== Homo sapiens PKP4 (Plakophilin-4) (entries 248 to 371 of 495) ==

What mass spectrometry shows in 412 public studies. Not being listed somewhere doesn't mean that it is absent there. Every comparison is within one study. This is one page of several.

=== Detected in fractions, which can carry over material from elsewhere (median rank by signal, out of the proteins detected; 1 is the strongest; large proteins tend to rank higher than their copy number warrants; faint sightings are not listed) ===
- H1299 cells, nuclear inclusions — rank 710 of 3300 (1 study)
- Huh7 cells, nucleus — rank 820 of 4200 (1 study)
- cerebral cortex, microvessels — rank 1000 of 6100 (1 study)
- cerebral cortex, synaptoneurosomes — rank 1000 of 5400 (1 study)
- HEK293 cells, polysome fractions 9-10 — rank 840 of 2900 (1 study)
- spinal cord, synaptoneurosomes — rank 1400 of 5500 (1 study)
- HEK293 cells, chromatin — rank 1200 of 4500 (1 study)
- NBL-S cells, plasma membrane — rank 1300 of 4800 (1 study)
- Jurkat cells, extracellular vesicles — rank 1300 of 4600 (1 study)
- NB-EBC1 cells, plasma membrane — rank 1300 of 5000 (1 study)
- A549 cells, late endosomes (Homo sapiens with Influenza A virus) — rank 1700 of 7200 (1 study)

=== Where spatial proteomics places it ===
- plasma membrane — U2OS cells, HEK293 cells, THP-1 cells

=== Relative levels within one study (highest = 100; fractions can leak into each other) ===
- endometrium cancer cell lines 100, biliary tract cancer cell lines 96, bone cancer cell lines 87, upper aerodigestive tract cancer cell lines 76, down to haematopoietic and lymphoid cancer cell lines 30
- MDA-MB-453 cells 100, MDA-MB-468 cells 63, HCC2157 cells 57, SUM185PE cells 54, down to HCC1937 cells 43
- HT-29 cells 100, induced pluripotent stem cells 72, RKO cells 46
- A3 cells 100, KARPAS-45 cells 94, CCRF-CEM cells 90, SEM cells 88, down to TANOUE cells 30
- COR-L24 cells 100, SU.86.86 cells 41, TT cells 22, KYSE-270 cells 14
- induced pluripotent stem cells 100, iPSC-derived endothelial cells 14
- fractions of neural stem cells: nucleus 100, whole 50, cytosol 38
- fractions of MDA-MB-231 cells: small extracellular vesicles 100, blebbisomes 37, motile vesicles 31, large extracellular vesicles 21

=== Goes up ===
- doxycycline-induced EWSR1-FLI1 knockdown vs untreated, in human A673 Ewing sarcoma cells with doxycycline-inducible EWSR1-FLI1 shRNA: 1.9× (n=3)
- 3D culture vs 2D culture, in human C3A hepatocellular carcinoma cells: 1.6× (n=3)
- embryoid body differentiation vs undifferentiated stem cells, in embryoid bodies differentiated from human H9 embryonic stem cells vs human H9 embryonic stem cells: 1.3× (n=3)
- doxycycline-induced EWSR1-FLI1 knockdown vs untreated, in human EW-7 Ewing sarcoma cells with doxycycline-inducible EWSR1-FLI1 shRNA: 2.4× (n=3)
- STIL vs FOXJ1-negative epithelium, in laser-microdissected epithelial cells from human fallopian tube lesions and high-grade serous carcinoma: 1.8× (n=8)
- TSPAN2 overexpression vs CD63 overexpression, in extracellular vesicles from human HEK-293T cells: 1.7× (n=3)
- cPDS vs untreated, in human HEK293T cells: 2.2× (n=5)
- LYSET knockout vs wild type, in lysosomes purified from human HEK293T cells: 4.7× (n=3)
- DMAG-17 (3 days) vs untreated, in proliferative early-passage human IMR90 lung fibroblasts: 2.1× (n=3)
- day 1 vs day 0 of neuronal differentiation, in H9 human embryonic stem cells differentiating into induced neurons by NGN2 induction: 2× (n=2)
- day 2 vs day 0 of neuronal differentiation, in H9 human embryonic stem cells differentiating into induced neurons by NGN2 induction: 2.7× (n=2)
- day 4 vs day 0 of neuronal differentiation, in H9 human embryonic stem cells differentiating into induced neurons by NGN2 induction: 2.2× (n=2)
- day 6 vs day 0 of neuronal differentiation, in H9 human embryonic stem cells differentiating into induced neurons by NGN2 induction: 1.4× (n=2)
- iPSC 201B7 vs parental dermal fibroblasts, in human induced pluripotent stem cells 201B7 vs human dermal fibroblasts HDF1388 in culture: 3.6× (n=3)
- day 11 of differentiation vs day 0 iPSCs, in human Ff-I01 iPSCs differentiated into hepatocyte-like cells in 2D culture: 1.5× (n=3)
- day 13 of differentiation vs day 0 iPSCs, in human Ff-I01 iPSCs differentiated into hepatocyte-like cells in 2D culture: 2.5× (n=3)
- day 17 of differentiation vs day 0 iPSCs, in human Ff-I01 iPSCs differentiated into hepatocyte-like cells in 2D culture: 2.8× (n=2)
- LNCaP prostate cancer cells vs benign RWPE-1 cells, both in MEM, in human LNCaP prostate cancer cells vs human RWPE-1 benign prostate epithelial cells: 1.7× (n=3)
- long-term estrogen-deprived (LTED) vs parental, both serum-starved and unstimulated, in human MCF7 breast cancer cells: 1.6× (n=3)
- long-term estrogen-deprived (LTED) cells in their own estrogen-free medium vs parental cells in normal medium, in human MCF7 breast cancer cells: 2.1× (n=3)
- long-term estrogen deprivation vs parental regular medium, in human MCF7 breast cancer cells: 2.8× (n=3)
- doxycycline-induced EWSR1-FLI1 knockdown vs untreated, in human MHH-ES-1 Ewing sarcoma cells with doxycycline-inducible EWSR1-FLI1 shRNA: 2.1× (n=3)
- ALKAL2 with lorlatinib vs ALKAL2 alone, 24 h, in human NB1 neuroblastoma cells: 1.7× (n=2)
- EZH2 inhibitor vs DMSO, in human OCI-Ly18 diffuse large B cell lymphoma cells: 1.6× (n=4)
- 8 days vs 0 min of differentiation, in human pluripotent stem cells differentiating into cerebral organoids: 1.3× (n=4)
- 2% DMSO vs N2B27 medium without DMSO, in human naive pluripotent stem cells differentiated in 2D culture toward trophectoderm: 1.9×

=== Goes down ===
- riboflavin-deficient vs 1 µM riboflavin medium, 144 h, in human A375 melanoma cells: 1.6× (n=5)
- CR-1-31-B (10 nM, 36 h) vs DMSO, in human A375 melanoma cells: 1.6× (n=4)
- BRAF-inhibitor-resistant A375R vs parental A375, both DMSO-treated, in BRAF-inhibitor-resistant human A375R melanoma cells selected with PLX4032 vs human A375 melanoma cells: 1.6× (n=4)
- adrenocortical tumour vs normal adrenal tissue, in adrenal gland tissue from children: 1.7× (n=32)
- cortical organoids (IDMA medium) vs undifferentiated iPSCs, in 10-week cortical organoids differentiated from human induced pluripotent stem cells vs human induced pluripotent stem cells (UCLiOO017-A-1 line): 3.5× (n=3)
- cortical organoids (BrainPhys medium) vs undifferentiated iPSCs, in 10-week cortical organoids differentiated from human induced pluripotent stem cells vs human induced pluripotent stem cells (UCLiOO017-A-1 line): 5.8× (n=3)
- rosiglitazone vs solvent control, in adipocytes differentiated in culture from stromal vascular fraction cells of human subcutaneous adipose tissue: 3.1× (n=7)
- auxin-induced UPF1 depletion (24 h) vs DMSO, in human HCT116 cells with auxin-inducible degron-tagged UPF1: 1.6× (n=4)
- indisulam (24 h) vs DMSO, in human HCT116 cells: 2× (n=6)
- MG132 vs DMSO in complete medium, in human HEK293T cells: 1.5× (n=4)
- MG132 vs DMSO in cysteine-free medium, in human HEK293T cells: 1.9× (n=4)
- 25 µM mitragynine (24 h) vs DMSO vehicle, in human HT-29 colorectal adenocarcinoma cells: quantified only in vehicle control (n=5)
- 50 µM mitragynine (24 h) vs DMSO vehicle, in human HT-29 colorectal adenocarcinoma cells: quantified only in vehicle control (n=5)
- hydrogen peroxide (2 h, lysed 24 h later) vs untreated, in proliferative early-passage human IMR90 lung fibroblasts: 1.7× (n=3)
- Ngn2-induced neurons (18 days) vs hiPSCs, in human hiPSC-derived Ngn2-induced neurons vs human hiPSCs: 3.2× (n=2)
- day 60 vs day 5 of maturation, wild type, in human iPSC-derived cardiomyocytes: 4.3× (n=3)
- day 60 vs day 5 of maturation, cTnC D65A mutant, in human iPSC-derived cardiomyocytes: 5.5× (n=3)
- iPSC-derived endothelial cells (day 21) vs undifferentiated iPSCs, in human iPSC-derived endothelial cells vs human induced pluripotent stem cells: 6.7× (n=3)
- day 3 of neuronal differentiation vs undifferentiated iPSCs, in human KOLF2.1J iPSCs differentiated into neurons in culture: 1.8× (n=5)
- day 7 of neuronal differentiation vs undifferentiated iPSCs, in human KOLF2.1J iPSCs differentiated into neurons in culture: 2.4× (n=5)
- day 10 of neuronal differentiation vs undifferentiated iPSCs, in human KOLF2.1J iPSCs differentiated into neurons in culture: 1.9× (n=5)
- day 14 of neuronal differentiation vs undifferentiated iPSCs, in human KOLF2.1J iPSCs differentiated into neurons in culture: 1.8× (n=5); this study has 2 more such comparisons
- day 4 of differentiation vs day 0 iPSCs, in human Ff-I01 iPSCs differentiated into hepatocyte-like cells in 2D culture: 1.9× (n=2)
- basal-out suspension culture vs Matrigel culture, both in differentiation medium for 6 days, in human jejunal enteroids derived from adult stem cells: 2.3× (n=4)
- apical-out suspension culture vs Matrigel culture, both in differentiation medium for 6 days, in human jejunal enteroids derived from adult stem cells: 2.4× (n=4)
- erdafitinib-resistant vs parental, in human JMSU1 bladder cancer cells: 1.5× (n=3)
- chronic BRAF-inhibitor resistant vs parental, both DMSO-treated, in human K029A melanoma cells: 1.5× (n=3)
- hepatocellular carcinoma vs intrahepatic cholangiocarcinoma on normal liver, in fresh-frozen tumour tissue from patients with liver or bile duct cancers: 4.5× (n=6)
- 10 nM R1881 vs ethanol vehicle, in human LNCaP cells grown in charcoal-stripped serum medium: 2.9× (n=3)
- CL1-5 cell line vs CL1-0 cell line, in membrane proteins from human lung adenocarcinoma cell lines: 1.6× (n=3)
- TGF-β1 (10 days) vs untreated, in human MCF10A cells: 1.5× (n=2)
- FGF4 (24 h) vs control, in human MCF-7 breast cancer cells: 1.5× (n=3)
- palbociclib (24 h) vs DMSO, in human MM.1S multiple myeloma cells: 1.4× (n=2)
- doxycycline-induced CDS2 knockout vs DMSO vehicle, in human OMM2.5 uveal melanoma cells expressing Cas9 with a doxycycline-inducible CDS2 sgRNA: 1.4× (n=3)
- wheldone (1 µM, 24 h) vs DMSO, in human OV231 ovarian cancer cells: 1.5× (n=3)
- sotorasib (5 days) vs DMSO, in human pancreatic ductal adenocarcinoma cells: 1.5× (n=3)
- 5 uM brequinar (24 h) vs DMSO, in human PaTu-8988T pancreatic cancer cells: 1.3× (n=3)
- PC3 prostate cancer cells vs benign RWPE-1 cells, both in MEM, in human PC3 prostate cancer cells vs human RWPE-1 benign prostate epithelial cells: 1.5× (n=3)
- 12 h after enzymatic dissociation vs undissociated monolayer, in human induced pluripotent stem cell-derived retinal pigment epithelium monolayers: 1.5× (n=3)
- 48 h after enzymatic dissociation vs undissociated monolayer, in human induced pluripotent stem cell-derived retinal pigment epithelium monolayers: 2.1× (n=3)
- CTCF degradation by IAA (24 h) vs untreated, in human SEM B-cell acute lymphoblastic leukemia cells carrying an auxin-inducible degron on CTCF: 1.3× (n=3)
- 10-fold excess cysteine vs complete medium (24 h), in human SKBR3 cells: 1.9× (n=3)
- MS chronic inactive lesion vs control white matter, in laser-microdissected formalin-fixed post-mortem human brain tissue: quantified only in control white matter (n=3)

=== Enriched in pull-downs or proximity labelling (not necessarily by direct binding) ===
- CAR-BirA BioID vs control construct, in streptavidin pull-downs from human 16HBE bronchial epithelial cells: 6.6× (n=4)
- FLAG-SPSB1 pull-down vs empty vector pull-down, in anti-FLAG pull-downs from human 293FT cells: quantified only in SPSB1 bait (n=4)
- wild-type KRAS PhastID pull-down vs no-bait control, in PhastID proximity-labeling streptavidin pull-downs from human A549 cells: 130× (n=3)
- KRAS G12C PhastID pull-down vs no-bait control, in PhastID proximity-labeling streptavidin pull-downs from human A549 cells: 100× (n=3)
- KRAS G12D PhastID pull-down vs no-bait control, in PhastID proximity-labeling streptavidin pull-downs from human A549 cells: 130× (n=3)
- KRAS G12V PhastID pull-down vs no-bait control, in PhastID proximity-labeling streptavidin pull-downs from human A549 cells: 52× (n=3)
- CD9-TurboID vs cytosolic TurboID, 240 min biotin, in streptavidin pull-downs of biotinylated proteins from CD9-knockout human A549 lung epithelial cells: quantified only in CD9 uninfected 240 min (n=3)
- biotin vs no biotin in MyrPalm-BirA* cells, in streptavidin pull-downs from sucrose-gradient fractions of human cells expressing MyrPalm-BirA*: quantified only in MyrPalm plus biotin (n=3)
- MyrPalm-BirA* with biotin vs non-targeted BirA*, in streptavidin pull-downs from sucrose-gradient fractions of human cells expressing MyrPalm-BirA* vs streptavidin pull-downs from sucrose-gradient fractions of human cells expressing BirA*: quantified only in MyrPalm plus biotin (n=2)
- Kir2.1 wild-type BioID vs transmembrane control BioID, in BirA*-FLAG bait BioID streptavidin pull-downs from human Flp-In T-REx 293 cells: quantified only in Kir2.1 WT (n=3)
- SH-SZT2 pull-down (starved) vs SH-GFP pull-down, in anti-Strep pull-downs from human HEK293 Flp-In T-REx cells inducibly expressing SH-tagged bait: quantified only in SZT2 starved (n=6)
- EPHB6-BirA*-FLAG pull-down vs YFP-BirA*-FLAG control, in streptavidin pull-downs from human Flp-In T-REx HEK293 cells expressing BirA* fusion proteins, treated with tetracycline and biotin: quantified only in EPHB6 bait (n=3)
- APEX2-CFTR WT pull-down vs non-transfected cells, in streptavidin pull-downs of biotinylated proteins from human HEK293 cells: 4.7× (n=3)
- anti-ADAR1 IP vs IgG IP, in anti-ADAR1 pull-downs from human Flp-In T-REx 293 cells vs anti-IgG pull-downs from human Flp-In T-REx 293 cells: quantified only in ADAR1 IP (n=6)
- LYN-miniTurbo pull-down vs GFP-miniTurbo, both DMSO, in streptavidin pull-downs of miniTurbo proximity labelling in human Flp-In T-REx 293 cells: 5.2× (n=3)
- APEX2-SEC23B vs APEX2 alone, in parental cells, in human 293T cells expressing APEX2 alone or APEX2-tagged ER exit site components: quantified only in PAR SEC23B (n=4)
- miniTurbo-CSNK1G1 (30 min biotin) vs miniTurbo-V5 alone (60 min biotin), in streptavidin pull-downs from human HEK293T cells: 16× (n=3)
- miniTurbo-CSNK1G3 (30 min biotin) vs miniTurbo-V5 alone (60 min biotin), in streptavidin pull-downs from human HEK293T cells: 12× (n=3)
- EPHA2-BirA*-FLAG BioID vs YFP-BirA*-FLAG control, in streptavidin pull-downs from human HEK293 T-REx cells expressing BirA*-FLAG fusions, induced with tetracycline and treated with biotin: quantified only in EPHA2 BioID (n=3)
- PRICKLE2 miniTurboID vs miniTurboID alone, in streptavidin pull-downs of biotinylated proteins from human HEK293 T-REx cells expressing miniTurboID-V5: 7.3× (n=5)
- PRICKLE3 miniTurboID vs miniTurboID alone, in streptavidin pull-downs of biotinylated proteins from human HEK293 T-REx cells expressing miniTurboID-V5: 9.7× (n=5)
- BirA-alpha-catenin pull-down vs BirA empty vector, in streptavidin pull-downs from human Hep3B hepatocellular carcinoma cells expressing doxycycline-induced BirA-tagged proteins: quantified only in BirA-CTNNA1 (n=4)
- BirA-alpha-catenin pull-down vs BirA empty vector, in streptavidin pull-downs from human HLF hepatocellular carcinoma cells expressing doxycycline-induced BirA-tagged proteins: quantified only in BirA-CTNNA1 (n=3)
- wild-type VE-cadherin-GFP pull-down vs GFP alone, in anti-GFP pull-downs from lentivirally transduced human umbilical vein endothelial cells (HUVECs): quantified only in WT VE-cadherin (n=3)
- AS25 monobody pull-down vs HA4 Y87A control monobody pull-down, in streptavidin pull-downs with biotinylated monobodies from human K562 cell lysate: 24× (n=3)
- Flag-UBL3 pull-down vs Flag-UBL3 C113/114A mutant pull-down, in anti-FLAG pull-downs from human MDA-MB-231 cells: quantified only in Flag-UBL3 (n=3)
- GFP-PRICKLE1 pull-down vs GFP alone, in anti-GFP pull-downs from human MDA-MB-231 breast cancer cells stably expressing GFP or GFP-PRICKLE1: quantified only in GFP-PRICKLE1 (n=2)
- miniTurbo-mCherry-p62 proximity labelling vs mCherry-p62 without miniTurbo, in streptavidin pull-downs of biotinylated proteins from human RPE1 cells stably expressing mCherry-p62: 2.3× (n=4)

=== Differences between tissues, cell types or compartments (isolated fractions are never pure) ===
- late vs early endosomes, infected without amphotericin B, in Homo sapiens A549 cells: 2.1× lower (n=3)
- heavy EVs vs small EVs, in conditioned medium of human DiFi colorectal cancer cells grown in a 3D hollow-fiber bioreactor: 14× lower (n=4)
- non-vesicular fraction vs small EVs, in conditioned medium of human DiFi colorectal cancer cells grown in a 3D hollow-fiber bioreactor: quantified only in Small EVs (n=4)
- hepatic stellate cells vs hepatocytes, in Homo sapiens: 9.5× lower (n=3)
- HLE cells vs PH5CH hepatocytes, in Homo sapiens: 2.2× lower (n=3)
- HT-29 cells vs iPSCs, in Homo sapiens: 1.4× higher (n=3)
- HUVECs vs iPSCs, in Homo sapiens: quantified only in iPSC (n=3)